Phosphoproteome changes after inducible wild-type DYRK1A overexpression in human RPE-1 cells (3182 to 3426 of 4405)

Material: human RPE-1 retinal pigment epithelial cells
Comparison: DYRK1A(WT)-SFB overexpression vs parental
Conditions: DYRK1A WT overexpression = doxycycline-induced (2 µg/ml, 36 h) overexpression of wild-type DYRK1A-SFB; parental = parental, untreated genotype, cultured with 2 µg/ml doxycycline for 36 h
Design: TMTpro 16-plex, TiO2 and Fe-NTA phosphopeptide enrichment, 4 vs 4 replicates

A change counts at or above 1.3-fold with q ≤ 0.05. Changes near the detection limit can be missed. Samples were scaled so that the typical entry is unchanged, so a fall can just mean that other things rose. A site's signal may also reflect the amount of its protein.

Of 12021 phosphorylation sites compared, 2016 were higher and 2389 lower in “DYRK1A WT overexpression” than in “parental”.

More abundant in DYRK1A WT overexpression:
STK26 S300 [Q9P289] | 1.5-fold, 4/4 agree, q=0.01
HEXIM2 S76 [Q96MH2] | 1.4-fold, 4/4 agree, q=0.003
MRPS16 T130 [Q9Y3D3] | 1.4-fold, 4/4 agree, q=0.002
STRIP2 S329 [Q9ULQ0] | 1.4-fold, 4/4 agree, q=0.02
ERCC6 T303 [Q03468] | 1.4-fold, 4/4 agree, q=0.03
MACF1 S280 [Q9UPN3] | 1.4-fold, 4/4 agree, q=0.02
IGF2BP2 S162 [Q9Y6M1] | 1.4-fold, 4/4 agree, q=0.0008
PTPRA S185 [P18433] | 1.4-fold, 4/4 agree, q=0.002
TNKS1BP1 S1621 [Q9C0C2] | 1.4-fold, 4/4 agree, q=0.003
BAIAP2 S366 [Q9UQB8] | 1.4-fold, 4/4 agree, q=0.003
PIEZO1 S1646 [Q92508] | 1.4-fold, 4/4 agree, q=0.008
SLC35A5 S419 [Q9BS91] | 1.4-fold, 4/4 agree, q=0.02
ARID1A S696 [O14497] | 1.4-fold, 4/4 agree, q=0.001
SRP72 S524 [O76094] | 1.4-fold, 4/4 agree, q=0.008
ADD1 S465 [P35611] | 1.4-fold, 4/4 agree, q=0.004
BCL7C S126 [Q8WUZ0] | 1.4-fold, 4/4 agree, q=0.01
MYADM S16 [Q96S97] | 1.4-fold, 4/4 agree, q=0.007
STK11IP S389 [Q8N1F8] | 1.4-fold, 4/4 agree, q=0.02
IRS2 T527 [Q9Y4H2] | 1.4-fold, 4/4 agree, q=0.005
CMTM4 S183 [Q8IZR5] | 1.4-fold, 4/4 agree, q=0.04
SRRM2 S1124 [Q9UQ35] | 1.4-fold, 4/4 agree, q=0.003
BAG3 S279 [O95817] | 1.4-fold, 4/4 agree, q=0.008
FGD6 S697 [Q6ZV73] | 1.4-fold, 4/4 agree, q=0.04
SPATA2L S217 [Q8IUW3] | 1.4-fold, 4/4 agree, q=0.002
CDR2L T157 [Q86X02] | 1.4-fold, 4/4 agree, q=0.04
RFFL S232 [Q8WZ73] | 1.4-fold, 4/4 agree, q=0.005
LIMCH1 S973 [Q9UPQ0] | 1.4-fold, 4/4 agree, q=0.003
RNF169 S249 [Q8NCN4] | 1.4-fold, 4/4 agree, q=0.01
PIEZO1 S1619 [Q92508] | 1.4-fold, 4/4 agree, q=0.03
PEX14 S234 [O75381] | 1.4-fold, 4/4 agree, q=0.03
CTNND1 S269 [O60716] | 1.4-fold, 4/4 agree, q=0.004
EIF3H S14 [A0A087WZK9] | 1.4-fold, 4/4 agree, q=0.02
EFR3A S694 [Q14156] | 1.4-fold, 4/4 agree, q=0.005
MUC17 S1218 and/or T1219 and/or T1222 [Q685J3] | 1.4-fold, 4/4 agree, q=0.03
IRS2 S560 [Q9Y4H2] | 1.4-fold, 4/4 agree, q=0.004
RGPD5 T1288 [Q99666] | 1.4-fold, 4/4 agree, q=0.02
IGF2R S2409 [P11717] | 1.4-fold, 4/4 agree, q=0.003
IRS2 S736 [Q9Y4H2] | 1.4-fold, 4/4 agree, q=0.004
HRH1 S230 [P35367] | 1.4-fold, 4/4 agree, q=0.02
KIAA1671 S1312 [Q9BY89] | 1.4-fold, 4/4 agree, q=0.02
EGFR S946 [E9PFD7] | 1.4-fold, 4/4 agree, q=0.004
RPLP2 S74 [P05387] | 1.4-fold, 4/4 agree, q=0.04
RBM12B S718 [Q8IXT5] | 1.4-fold, 4/4 agree, q=0.009
PTPN14 S486 [Q15678] | 1.4-fold, 4/4 agree, q=0.02
CDC42EP1 S121 [Q00587] | 1.4-fold, 4/4 agree, q=0.008
CDC37L1 S32 [Q7L3B6] | 1.4-fold, 4/4 agree, q=0.04
RAPGEF2 S960 [Q9Y4G8] | 1.4-fold, 4/4 agree, q=0.01
TTC7A T693 [Q9ULT0] | 1.4-fold, 4/4 agree, q=0.01
PLEC S4382 [Q15149] | 1.4-fold, 4/4 agree, q=0.04
TRPS1 S1085 [Q9UHF7] | 1.4-fold, 4/4 agree, q=0.02
TNKS1BP1 S672 [Q9C0C2] | 1.4-fold, 4/4 agree, q=0.003
PPME1 S243 [Q9Y570] | 1.4-fold, 4/4 agree, q=0.02
PRRC2B S168 [Q5JSZ5] | 1.4-fold, 4/4 agree, q=0.004
NFIX S280 [Q14938] | 1.4-fold, 4/4 agree, q=0.007
MBLAC1 S61 [A4D2B0] | 1.4-fold, 4/4 agree, q=0.003
KRI1 S136 [Q8N9T8] | 1.4-fold, 4/4 agree, q=0.002
TP53 S392 [P04637] | 1.4-fold, 4/4 agree, q=0.007
MIGA2 S276 [Q7L4E1] | 1.4-fold, 4/4 agree, q=0.006
PPP3CA S469 [Q08209] | 1.4-fold, 4/4 agree, q=0.006
PRKAR1A S77 [P10644] | 1.4-fold, 4/4 agree, q=0.001
MREG S213 [Q8N565] | 1.4-fold, 4/4 agree, q=0.008
STRIP1 S335 [Q5VSL9] | 1.4-fold, 4/4 agree, q=0.003
ZBTB20 T305 [Q9HC78] | 1.4-fold, 4/4 agree, q=0.005
KRI1 S628 [Q8N9T8] | 1.4-fold, 4/4 agree, q=0.001
POLR1F S316 [Q3B726] | 1.4-fold, 4/4 agree, q=0.005
E2F8 S68 [A0AVK6] | 1.4-fold, 4/4 agree, q=0.007
CRIM1 Y1019 [Q9NZV1] | 1.4-fold, 4/4 agree, q=0.01
DLG1 S575 [Q12959] | 1.4-fold, 4/4 agree, q=0.002
NFATC4 T124 [Q14934] | 1.4-fold, 4/4 agree, q=0.05
LMNA S392 [P02545] | 1.4-fold, 4/4 agree, q=0.002
IRS2 T404 [Q9Y4H2] | 1.4-fold, 4/4 agree, q=0.01
IGF2R S2479 [P11717] | 1.4-fold, 4/4 agree, q=0.05
PGAP3 T127 [Q96FM1] | 1.4-fold, 4/4 agree, q=0.009
NHSL3 S979 [Q9P206] | 1.4-fold, 4/4 agree, q=0.01
RAPH1 S856 [Q70E73] | 1.4-fold, 4/4 agree, q=0.04
G3BP1 S230 [Q13283] | 1.4-fold, 4/4 agree, q=0.003
PTK2 Y576 [Q05397] | 1.4-fold, 4/4 agree, q=0.002
SARM1 S54 [Q6SZW1] | 1.4-fold, 4/4 agree, q=0.008
BPTF S2471 [Q12830] | 1.4-fold, 4/4 agree, q=0.005
STX7 S45 [O15400] | 1.4-fold, 4/4 agree, q=0.02
NEDD4L T451 [Q96PU5] | 1.4-fold, 4/4 agree, q=0.05
ANTXR1 S563 [Q9H6X2] | 1.4-fold, 4/4 agree, q=0.006
SLC2A6 S496 [Q9UGQ3] | 1.4-fold, 4/4 agree, q=0.01
AHNAK S93 [Q09666] | 1.4-fold, 4/4 agree, q=0.005
HYCC2 S321 [Q8IXS8] | 1.4-fold, 4/4 agree, q=0.05
SMN2 S31 [B4DP61] | 1.4-fold, 4/4 agree, q=0.02
AATF S153 [Q9NY61] | 1.4-fold, 4/4 agree, q=0.03
SRRM2 S2702 [Q9UQ35] | 1.4-fold, 4/4 agree, q=0.004
CCNY S326 [Q8ND76] | 1.4-fold, 4/4 agree, q=0.006
WDR12 T221 [Q9GZL7] | 1.4-fold, 4/4 agree, q=0.01
MPDZ S1078 [O75970] | 1.4-fold, 4/4 agree, q=0.02
EIF2AK3 S1094 [Q9NZJ5] | 1.4-fold, 4/4 agree, q=0.03
PKP2 S135 [Q99959] | 1.4-fold, 4/4 agree, q=0.02
TMEM94 S225 [Q12767] | 1.4-fold, 4/4 agree, q=0.02
ITSN2 S872 [A0A087WVF7] | 1.4-fold, 4/4 agree, q=0.001
ERCC6 S1142 [Q03468] | 1.4-fold, 4/4 agree, q=0.001
MYO18A S92 [A0A1B0GV45] | 1.4-fold, 4/4 agree, q=0.004
GMIP S437 [Q9P107] | 1.4-fold, 4/4 agree, q=0.01
EMSY S1130 [Q7Z589] | 1.4-fold, 4/4 agree, q=0.02
CAMK2G T287 [Q13555] | 1.4-fold, 4/4 agree, q=0.007
CBARP S399 [Q8N350] | 1.4-fold, 4/4 agree, q=0.02
FLNA S1630 [P21333] | 1.4-fold, 4/4 agree, q=0.002
EIF4ENIF1 S564 [Q9NRA8] | 1.4-fold, 4/4 agree, q=0.01
RBM15 S670 [Q96T37] | 1.4-fold, 4/4 agree, q=0.02
LAYN S299 [Q6UX15] | 1.4-fold, 4/4 agree, q=0.005
RPS2 S281 [P15880] | 1.4-fold, 4/4 agree, q=0.04
CCNY S324 [Q8ND76] | 1.4-fold, 4/4 agree, q=0.004
SLC9B2 S49 [Q86UD5] | 1.4-fold, 4/4 agree, q=0.004
SPRED1 S317 [Q7Z699] | 1.4-fold, 4/4 agree, q=0.004
TPBG S418 [Q13641] | 1.4-fold, 4/4 agree, q=0.01
BLTP1 T3996 [Q2LD37] | 1.4-fold, 4/4 agree, q=0.005
RRAGC S15 [Q9HB90] | 1.4-fold, 4/4 agree, q=0.009
PALM2AKAP2 T949 [Q9Y2D5] | 1.4-fold, 4/4 agree, q=0.008
SRRM2 S1582 [Q9UQ35] | 1.4-fold, 4/4 agree, q=0.005
PPP6C Y95 [O00743] | 1.4-fold, 4/4 agree, q=0.02
IGF2BP3 S184 [O00425] | 1.4-fold, 4/4 agree, q=0.01
SGTB S297 [Q96EQ0] | 1.4-fold, 4/4 agree, q=0.01
NRP1 S894 [O14786] | 1.4-fold, 4/4 agree, q=0.002
DOT1L S899 and/or S902 [Q8TEK3] | 1.4-fold, 4/4 agree, q=0.003
ASCC3 S2193 [Q8N3C0] | 1.4-fold, 4/4 agree, q=0.002
KIAA1191 T179 and/or S183 [Q96A73] | 1.4-fold, 4/4 agree, q=0.02
MAP4 S937 [P27816] | 1.4-fold, 4/4 agree, q=0.04

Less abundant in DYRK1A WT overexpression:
GPAT3 S68 [Q53EU6] | 1.6-fold, 4/4 agree, q=0.004
HNRNPM S452 [A0A087X0X3] | 1.6-fold, 4/4 agree, q=0.006
ATN1 S896 [P54259] | 1.6-fold, 4/4 agree, q=0.04
AEBP2 S24 [Q6ZN18] | 1.6-fold, 4/4 agree, q=0.001
CEP170 S1529 [Q5SW79] | 1.6-fold, 4/4 agree, q=0.01
PLEKHM2 S334 [Q8IWE5] | 1.6-fold, 4/4 agree, q=0.003
RFC1 S108 [P35251] | 1.6-fold, 4/4 agree, q=0.03
RNFT2 S125 [Q96EX2] | 1.6-fold, 4/4 agree, q=0.009
TNS3 S660 [Q68CZ2] | 1.6-fold, 4/4 agree, q=0.005
AFF4 S706 [Q9UHB7] | 1.6-fold, 4/4 agree, q=0.03
MARCKS S145 [P29966] | 1.6-fold, 4/4 agree, q=0.002
NAV2 S1922 [A0A0A0MTL4] | 1.6-fold, 4/4 agree, q=0.004
STAG2 S1061 [Q8N3U4] | 1.6-fold, 4/4 agree, q=0.01
RPL23 S41 [P62829] | 1.6-fold, 4/4 agree, q=0.008
GTF2I S214 [P78347] | 1.6-fold, 4/4 agree, q=0.005
AGAP1 T836 [Q9UPQ3] | 1.6-fold, 4/4 agree, q=0.004
RNF169 S423 [Q8NCN4] | 1.6-fold, 4/4 agree, q=0.03
NADK S48 [O95544] | 1.6-fold, 4/4 agree, q=0.007
CDYL S201 [Q9Y232] | 1.6-fold, 4/4 agree, q=0.01
SH2D5 S231 [Q6ZV89] | 1.6-fold, 4/4 agree, q=0.002
NSUN5 S327 [Q96P11] | 1.6-fold, 4/4 agree, q=0.02
THOC2 T1443 [Q8NI27] | 1.6-fold, 4/4 agree, q=0.0006
RFX7 S418 [Q2KHR2] | 1.6-fold, 4/4 agree, q=0.01
CHAMP1 S675 [Q96JM3] | 1.6-fold, 4/4 agree, q=0.008
TBC1D22B S141 [Q9NU19] | 1.6-fold, 4/4 agree, q=0.03
NHSL1 S198 [Q5SYE7] | 1.6-fold, 4/4 agree, q=0.01
SH3BP5L S350 [Q7L8J4] | 1.6-fold, 4/4 agree, q=0.02
MIOS S766 [Q9NXC5] | 1.6-fold, 4/4 agree, q=0.0004
HAUS6 S805 [Q7Z4H7] | 1.6-fold, 4/4 agree, q=0.03
MGA S924 [Q8IWI9] | 1.6-fold, 4/4 agree, q=0.003
UBXN4 S456 [Q92575] | 1.6-fold, 4/4 agree, q=0.004
GORASP2 S451 [Q9H8Y8] | 1.6-fold, 4/4 agree, q=0.003
PA2G4 S361 [Q9UQ80] | 1.6-fold, 4/4 agree, q=0.0009
MAP1A S1675 [P78559] | 1.6-fold, 4/4 agree, q=0.02
AHNAK S1571 [Q09666] | 1.6-fold, 4/4 agree, q=0.005
ZNF326 S76 [Q5BKZ1] | 1.6-fold, 4/4 agree, q=0.003
SRRM2 S1521 [Q9UQ35] | 1.6-fold, 4/4 agree, q=0.002
TPR S2155 [P12270] | 1.6-fold, 4/4 agree, q=0.001
PPP1R13L S526 [Q8WUF5] | 1.6-fold, 4/4 agree, q=0.0002
SNAPC4 S599 [Q5SXM2] | 1.6-fold, 4/4 agree, q=0.03
KLF3 S250 [P57682] | 1.6-fold, 4/4 agree, q=0.0003
SPACIA2 S50 [G1UD79] | 1.6-fold, 4/4 agree, q=0.002
CCDC117 S53 [Q8IWD4] | 1.6-fold, 4/4 agree, q=0.02
FLNC S2236 [Q14315] | 1.6-fold, 4/4 agree, q=0.004
PLEKHM1 S482 [Q9Y4G2] | 1.6-fold, 4/4 agree, q=0.002
TXNDC9 S188 [O14530] | 1.6-fold, 4/4 agree, q=0.04
UBQLN1 S260 [Q9UMX0] | 1.6-fold, 4/4 agree, q=0.02
SMAD3 T8 [P84022] | 1.6-fold, 4/4 agree, q=0.0002
MAP1B T1898 [P46821] | 1.6-fold, 4/4 agree, q=0.02
ZNF358 S487 [Q9NW07] | 1.6-fold, 4/4 agree, q=0.004
LMNB2 S421 [Q03252] | 1.6-fold, 4/4 agree, q=0.003
ZNF462 S1747 [Q96JM2] | 1.6-fold, 4/4 agree, q=0.03
NELFA S233 [Q9H3P2] | 1.6-fold, 4/4 agree, q=0.02
EIF4B S504 [P23588] | 1.6-fold, 4/4 agree, q=0.004
ESS2 S395 [Q96DF8] | 1.6-fold, 4/4 agree, q=0.0004
NCOR2 S2393 [C9JFD3] | 1.6-fold, 4/4 agree, q=0.01
OPTN S173 [Q96CV9] | 1.6-fold, 4/4 agree, q=0.005
PAGR1 S237 [Q9BTK6] | 1.6-fold, 4/4 agree, q=0.005
FOXP4 S554 [Q8IVH2] | 1.6-fold, 4/4 agree, q=0.001
TPD52L2 S149 [O43399] | 1.6-fold, 4/4 agree, q=0.002
NCOA3 S551 [Q9Y6Q9] | 1.6-fold, 4/4 agree, q=0.007
MAP7D1 S125 [Q3KQU3] | 1.6-fold, 4/4 agree, q=0.02
SMAP2 S219 [Q8WU79] | 1.6-fold, 4/4 agree, q=0.04
AKAP13 S983 [Q12802] | 1.6-fold, 4/4 agree, q=0.001
ERC1 S21 [Q8IUD2] | 1.6-fold, 4/4 agree, q=0.004
RBM42 S171 [Q9BTD8] | 1.6-fold, 4/4 agree, q=0.002
MEF2A T108 [Q02078] | 1.6-fold, 4/4 agree, q=0.005
MAP7D1 S834 [Q3KQU3] | 1.6-fold, 4/4 agree, q=0.01
FAM171A1 S723 [Q5VUB5] | 1.6-fold, 4/4 agree, q=0.03
TOM1L1 S321 [O75674] | 1.6-fold, 4/4 agree, q=0.002
MZT2B S152 [Q6NZ67] | 1.6-fold, 4/4 agree, q=0.003
ZNF451 S838 [Q9Y4E5] | 1.6-fold, 4/4 agree, q=0.002
MYL12A S28 [P19105] | 1.6-fold, 4/4 agree, q=0.04
NFIC S276 [P08651] | 1.6-fold, 4/4 agree, q=0.03
ERC1 S191 [Q8IUD2] | 1.6-fold, 4/4 agree, q=0.004
ACTR3B S322 [Q9P1U1] | 1.6-fold, 4/4 agree, q=0.01
AHNAK T4430 [Q09666] | 1.6-fold, 4/4 agree, q=0.008
SH3BP2 S225 [P78314] | 1.6-fold, 4/4 agree, q=0.005
RBM14 S278 [Q96PK6] | 1.6-fold, 4/4 agree, q=0.004
PKN1 S562 [Q16512] | 1.6-fold, 4/4 agree, q=0.02
R3HDM2 S349 [Q9Y2K5] | 1.6-fold, 4/4 agree, q=0.001
PABIR1 T63 [Q96E09] | 1.6-fold, 4/4 agree, q=0.01
RPS2 T293 [P15880] | 1.6-fold, 4/4 agree, q=0.002
ZBTB7A S511 [O95365] | 1.6-fold, 4/4 agree, q=0.01
ERF S185 [P50548] | 1.6-fold, 4/4 agree, q=0.02
RPS19BP1 S84 [Q86WX3] | 1.6-fold, 4/4 agree, q=0.008
GTF2F1 S433 [P35269] | 1.6-fold, 4/4 agree, q=0.0003
GPKOW T216 [Q92917] | 1.6-fold, 4/4 agree, q=0.007
MARK2 S456 [Q7KZI7] | 1.6-fold, 4/4 agree, q=0.006
RRP1B S392 [Q14684] | 1.6-fold, 4/4 agree, q=0.005
SVIP S46 [Q8NHG7] | 1.6-fold, 4/4 agree, q=0.005
TADA3 S298 [O75528] | 1.6-fold, 4/4 agree, q=0.0005
ARHGAP11A S318 [Q6P4F7] | 1.6-fold, 4/4 agree, q=0.008
IRS1 S636 [P35568] | 1.6-fold, 4/4 agree, q=0.005
TGS1 S85 [Q96RS0] | 1.6-fold, 4/4 agree, q=0.009
EIF4H S21 [Q15056] | 1.6-fold, 4/4 agree, q=0.03
ANLN S658 [Q9NQW6] | 1.6-fold, 4/4 agree, q=0.002
TENT4A S559 [Q5XG87] | 1.6-fold, 4/4 agree, q=0.02
DIP2A S94 [Q14689] | 1.6-fold, 4/4 agree, q=0.003
EP300 S12 [Q09472] | 1.6-fold, 4/4 agree, q=0.03
TP53BP1 S1426 [Q12888] | 1.6-fold, 4/4 agree, q=0.01
RNF20 S138 [Q5VTR2] | 1.6-fold, 4/4 agree, q=0.04
AHNAK2 S5707 [Q8IVF2] | 1.6-fold, 4/4 agree, q=0.0006
SUZ12 S546 [Q15022] | 1.6-fold, 4/4 agree, q=0.02
SLX4 S1028 [Q8IY92] | 1.6-fold, 4/4 agree, q=0.03
EP400 S736 [Q96L91] | 1.6-fold, 4/4 agree, q=0.002
TJP2 S150 [Q9UDY2] | 1.6-fold, 4/4 agree, q=0.008
KIAA1549L T1507 [Q6ZVL6] | 1.6-fold, 4/4 agree, q=0.004
LAS1L S523 [Q9Y4W2] | 1.6-fold, 4/4 agree, q=0.02
LMNA S423 [P02545] | 1.6-fold, 4/4 agree, q=0.006
TCF20 S1322 [Q9UGU0] | 1.6-fold, 4/4 agree, q=0.0003
NCOA2 S699 [Q15596] | 1.6-fold, 4/4 agree, q=0.003
IRF2BPL S657 [Q9H1B7] | 1.6-fold, 4/4 agree, q=0.008
SH3PXD2A S929 [H0Y507] | 1.6-fold, 4/4 agree, q=0.004
SAP30BP S43 [Q9UHR5] | 1.6-fold, 4/4 agree, q=0.002
RUNX1 T14 [Q01196] | 1.6-fold, 4/4 agree, q=0.004
KMT2D S4822 [O14686] | 1.6-fold, 4/4 agree, q=0.003
AXIN1 S486 [O15169] | 1.6-fold, 4/4 agree, q=0.02
CBX3 S93 [Q13185] | 1.6-fold, 4/4 agree, q=0.003
MLLT4 S1681 [A8MQ02] | 1.6-fold, 4/4 agree, q=0.007
NDE1 S211 [Q9NXR1] | 1.6-fold, 4/4 agree, q=0.004
CRAMP1 S779 [Q96RY5] | 1.6-fold, 4/4 agree, q=0.008
AHNAK S5589 [Q09666] | 1.6-fold, 4/4 agree, q=0.01